RUVBL2, RuvB-like helicase in Equus caballus

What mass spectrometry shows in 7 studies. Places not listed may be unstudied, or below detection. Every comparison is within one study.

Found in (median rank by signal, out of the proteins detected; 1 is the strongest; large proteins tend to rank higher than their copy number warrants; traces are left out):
* superficial digital flexor tendon; rank 730 of 4600 (1 study)
* myofibroblasts; rank 660 of 3200 (1 study)
* common digital extensor tendon; rank 720 of 3800 (1 study)
* deep digital flexor tendon; rank 740 of 3900 (1 study)
* endometrium; rank 650 of 2000 (1 study)
* right atrium; rank 1100 of 4800 (1 study)
* articular cartilage; rank 1000 of 3000 (1 study)
* right ventricle; rank 1300 of 4600 (1 study)
* left ventricle; rank 1600 of 4500 (1 study)
* left atrium; rank 1300 of 3100 (3 studies, 1200 to 2000)